# DLST Dihydrolipoamide S-succinyltransferase in Canis lupus

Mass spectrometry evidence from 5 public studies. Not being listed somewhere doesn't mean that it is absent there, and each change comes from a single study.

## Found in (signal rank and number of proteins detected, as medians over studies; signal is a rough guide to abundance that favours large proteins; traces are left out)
* mammary tumor [#320 of 2000 (1 study)]
* endothelial colony-forming cells [#700 of 7200 (1 study)]
* cerebrospinal fluid [#560 of 1000 (1 study)]
* SI-6 cells (Canis lupus familiaris with Influenza A virus) [#750 of 1300 (1 study)]
* MDCK cells (Canis lupus familiaris with Influenza A virus) [#830 of 1300 (1 study)]

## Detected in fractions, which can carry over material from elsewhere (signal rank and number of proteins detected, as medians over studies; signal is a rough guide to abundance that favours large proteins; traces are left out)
* duodenum, mucus [#190 of 3300 (1 study)]
* jejunum, mucus [#250 of 3500 (1 study)]
* ileum, mucus [#290 of 3100 (1 study)]
* cecum, mucus [#320 of 2700 (1 study)]
* proximal colon, mucus [#410 of 3200 (1 study)]
* distal colon, mucus [#440 of 3600 (1 study)]

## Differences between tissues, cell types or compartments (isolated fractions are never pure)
* SEC fraction 3 (EV-enriched) vs intact CSF [pooled cerebrospinal fluid from dogs]: 7.3x lower (n=3)